## Protein kinase cAMP-dependent type II regulatory subunit beta (PRKAR2B), Macaca mulatta

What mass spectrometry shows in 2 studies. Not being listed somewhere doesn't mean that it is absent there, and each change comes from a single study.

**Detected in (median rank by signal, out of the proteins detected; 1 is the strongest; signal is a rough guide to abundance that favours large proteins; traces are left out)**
- superior temporal gyrus	no. 520 of 6000 (1 study)
- frontal pole	no. 520 of 6000 (1 study)
- fallopian tube	no. 740 of 6400 (1 study)
- supramarginal gyrus	no. 730 of 6200 (1 study)
- hypothalamus	no. 730 of 6100 (1 study)
- entorhinal cortex	no. 410 of 1300 (1 study)
- dorsolateral prefrontal cortex	no. 400 of 1100 (1 study)
- ovary	no. 820 of 4400 (1 study)
- primary visual cortex	no. 450 of 1200 (1 study)
- hippocampus	no. 1100 of 5800 (1 study)
- pituitary gland	no. 1600 of 7200 (1 study)
- lung	no. 1600 of 6200 (1 study)
- stomach	no. 1800 of 6600 (1 study)
- adrenal gland	no. 1900 of 7100 (1 study)
- uterus	no. 1600 of 4800 (1 study)
- spleen	no. 2000 of 6400 (1 study)
- cecum	no. 2300 of 6500 (1 study)
- skin of back	no. 2200 of 5300 (1 study)
- duodenum	no. 2500 of 5900 (1 study)
- thymus	no. 2800 of 6800 (1 study)
- ileocecum	no. 2700 of 5300 (1 study)
- thyroid gland	no. 2700 of 5000 (1 study)
- pancreas	no. 2800 of 5300 (1 study)
- carotid artery	no. 2700 of 4500 (1 study)